# Neurospora crassa NCU06881 (Succinyl-CoA:3-ketoacid-coenzyme A transferase)

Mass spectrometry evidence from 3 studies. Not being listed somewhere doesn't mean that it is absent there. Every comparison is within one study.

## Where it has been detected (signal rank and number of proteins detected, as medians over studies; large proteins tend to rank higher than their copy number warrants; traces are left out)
conidia [rank 500 of 3600 (1 study)]
mycelium [rank 890 of 3600 (1 study)]
cultured cells [rank 1400 of 3200 (2 studies, 1100 to 1700)]